== TG 14:0_34:2 ==

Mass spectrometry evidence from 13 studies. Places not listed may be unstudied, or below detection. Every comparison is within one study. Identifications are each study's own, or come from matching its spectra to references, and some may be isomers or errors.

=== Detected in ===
blood plasma (Homo sapiens) [4 studies]
blood serum (Bos taurus) [1 study]
melanoma xenograft tumor (Homo sapiens with Mus musculus) [1 study]
blood serum (Homo sapiens) [1 study]
umbilical cord blood plasma (Homo sapiens) [1 study]
MCF-7 cells (Homo sapiens) [1 study]
T-47D cells (Homo sapiens) [1 study]
A549 cells (Homo sapiens) [1 study]
bone marrow-derived macrophages (Mus musculus) [1 study]
blood plasma (Mus musculus) [1 study]
liver (Mus musculus) [1 study]
white adipose tissue (Myotis lucifugus) [1 study]

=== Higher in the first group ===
long-chain triglyceride ketogenic diet vs control diet [plasma of mice bearing A375 human melanoma xenografts]: 2.6-fold (n=11)
LCT-MCT ketogenic diet vs control diet [plasma of mice bearing A375 human melanoma xenografts]: 1.8-fold (n=10)
long-chain triglyceride ketogenic diet vs control diet [plasma of mice bearing WM3000 human melanoma xenografts]: 5-fold (n=12)
LCT-MCT ketogenic diet vs control diet [plasma of mice bearing WM3000 human melanoma xenografts]: 4.2-fold (n=12)
long-chain triglyceride ketogenic diet vs control diet [plasma of mice bearing WM47 human melanoma xenografts]: 4-fold (n=7)
acetylated LDL preload vs untreated [bone marrow-derived macrophages from male C57BL/6J mice]: 39-fold (n=4)
TLR2 ligand (48 h) vs untreated [bone marrow-derived macrophages from male C57BL/6J mice]: 4.7-fold (n=4)
TLR3 ligand (48 h) vs untreated [bone marrow-derived macrophages from male C57BL/6J mice]: 23-fold (n=4)
TLR4 ligand (48 h) vs untreated [bone marrow-derived macrophages from male C57BL/6J mice]: 72-fold (n=4); this study has 7 more such comparisons
TLR2 ligand (24 h) vs untreated [bone marrow-derived macrophages differentiated in culture from C57BL/6J mice]: 2.1-fold (n=4)
TLR7 ligand (24 h) vs untreated [bone marrow-derived macrophages differentiated in culture from C57BL/6J mice]: 2-fold (n=4)
TLR9 ligand (24 h) vs untreated [bone marrow-derived macrophages differentiated in culture from C57BL/6J mice]: 2.3-fold (n=4)
TLR2 ligand (48 h) vs untreated [bone marrow-derived macrophages differentiated in culture from C57BL/6J mice]: 6.7-fold (n=4); this study has 4 more such comparisons
TLR2 ligand (48 h) vs untreated [bone marrow-derived macrophages from C57BL/6J mice]: 7.9-fold (n=4)
TLR3 ligand (48 h) vs untreated [bone marrow-derived macrophages from C57BL/6J mice]: 31-fold (n=4)
TLR4 ligand (48 h) vs untreated [bone marrow-derived macrophages from C57BL/6J mice]: 28-fold (n=4)
TLR7 ligand (48 h) vs untreated [bone marrow-derived macrophages from C57BL/6J mice]: 37-fold (n=4); this study has 2 more such comparisons
interferon-beta vs untreated [bone marrow-derived macrophages from C57BL/6J mice, wild-type]: 1.5-fold (n=4)
interferon-gamma vs untreated [bone marrow-derived macrophages from C57BL/6J mice, wild-type]: 2.8-fold (n=4)
TLR3 ligand vs untreated [bone marrow-derived macrophages from C57BL/6J mice, wild-type]: 7.4-fold (n=4)
TLR4 ligand vs untreated [bone marrow-derived macrophages from C57BL/6J mice, wild-type]: 8.7-fold (n=4); this study has 4 more such comparisons

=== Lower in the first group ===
giredestrant (1 nM, 7 days) vs DMSO [human T-47D breast cancer cells]: 1.8-fold (n=4)
palbociclib (200 nM, 7 days) vs DMSO [human T-47D breast cancer cells]: 1.6-fold (n=4)
giredestrant plus palbociclib (7 days) vs DMSO [human T-47D breast cancer cells]: 2.6-fold (n=4)